**rplM (Large ribosomal subunit protein uL13) in Akkermansia muciniphila [B2URH4]**

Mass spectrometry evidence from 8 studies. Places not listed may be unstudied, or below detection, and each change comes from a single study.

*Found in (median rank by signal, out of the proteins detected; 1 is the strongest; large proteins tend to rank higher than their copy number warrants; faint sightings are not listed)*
cultured cells — rank 70 of 1400 (6 studies, 19 to 580)
feces (Mus musculus with Bacteroides caecimuris with Akkermansia muciniphila) — rank 900 of 3900 (1 study)

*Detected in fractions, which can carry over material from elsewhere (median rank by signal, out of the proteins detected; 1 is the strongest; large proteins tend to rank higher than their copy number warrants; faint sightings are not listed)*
cultured cells, extracellular vesicles — rank 70 of 1400 (2 studies, 50 to 89)
cultured cells, EV-free supernatant — rank 140 of 1000 (1 study)

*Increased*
feces of gnotobiotic mice colonized with Bacteroides caecimuris; added Akkermansia muciniphila vs Bacteroides caecimuris alone, in control mice: quantified only in wild type, +Akkermansia (n=6)
feces of gnotobiotic mice colonized with Bacteroides caecimuris; added Akkermansia muciniphila vs Bacteroides caecimuris alone, in Hsp60-deleted mice: quantified only in Hsp60 deletion, +Akkermansia (n=6)